Title: Human brain microvascular endothelial cells after 24 h of 100 µM morphine

Primary human brain microvascular endothelial cells, the cells that form the blood-brain barrier, were treated with 100 µM morphine for 24 hours and compared with untreated cells. This was the highest concentration in the study that did not reduce viability in proliferation and cytotoxicity assays.

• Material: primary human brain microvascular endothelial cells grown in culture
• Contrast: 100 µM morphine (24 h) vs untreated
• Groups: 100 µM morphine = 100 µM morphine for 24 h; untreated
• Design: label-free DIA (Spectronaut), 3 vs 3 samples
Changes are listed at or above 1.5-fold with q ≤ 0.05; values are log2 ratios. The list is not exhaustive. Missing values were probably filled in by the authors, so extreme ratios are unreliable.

Of 5327 proteins tested, none was higher and 12 lower in “100 µM morphine” than in “untreated”.

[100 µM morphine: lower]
{"gene_name": "GIMAP1-GIMAP5", "accession": "_SEDNLSATPPALR_.2", "protein": "", "log2_ratio": -1.0, "same_direction_in": "3/3", "q": 0.05}
{"gene_name": "SIAE", "accession": "Q9HAT2", "protein": "Sialate O-acetylesterase", "log2_ratio": -1.0, "same_direction_in": "3/3", "q": 0.05}
{"gene_name": "CDH13", "accession": "P55290", "protein": "Cadherin-13", "log2_ratio": -1.0, "same_direction_in": "3/3", "q": 0.05}
{"gene_name": "FASTKD5", "accession": "Q7L8L6", "protein": "FAST kinase domain-containing protein 5, mitochondrial", "log2_ratio": -0.9, "same_direction_in": "3/3", "q": 0.05}
{"gene_name": "ABCG2", "accession": "Q9UNQ0", "protein": "Broad substrate specificity ATP-binding cassette transporter ABCG2", "log2_ratio": -0.9, "same_direction_in": "3/3", "q": 0.05}
{"gene_name": "FABP4", "accession": "P15090", "protein": "Fatty acid-binding protein, adipocyte", "log2_ratio": -0.9, "same_direction_in": "3/3", "q": 0.05}
{"gene_name": "LIMCH1", "accession": "Q9UPQ0", "protein": "LIM and calponin homology domains-containing protein 1", "log2_ratio": -0.8, "same_direction_in": "3/3", "q": 0.05}
{"gene_name": "ALDH1A1", "accession": "P00352", "protein": "Aldehyde dehydrogenase 1A1", "log2_ratio": -0.8, "same_direction_in": "3/3", "q": 0.05}
{"gene_name": "PDCD4", "accession": "Q53EL6", "protein": "Programmed cell death protein 4", "log2_ratio": -0.7, "same_direction_in": "3/3", "q": 0.04}
{"gene_name": "GAA", "accession": "P10253", "protein": "Lysosomal alpha-glucosidase", "log2_ratio": -0.7, "same_direction_in": "3/3", "q": 0.05}
{"gene_name": "GIMAP8", "accession": "Q8ND71", "protein": "GTPase IMAP family member 8", "log2_ratio": -0.6, "same_direction_in": "3/3", "q": 0.05}
{"gene_name": "FTL", "accession": "P02792", "protein": "Ferritin light chain", "log2_ratio": -0.6, "same_direction_in": "3/3", "q": 0.05}

Every protein that passes the threshold is lower after morphine, and most of them (GIMAP GTPases, cadherin-13, SIAE, FABP4, ALDH1A1, PDCD4, ferritin light chain) also fall at 50 µM. Among them is ABCG2, an efflux transporter characteristic of blood-brain barrier endothelium. The replicates are parallel flasks of the same commercial primary cells, not cells from different donors.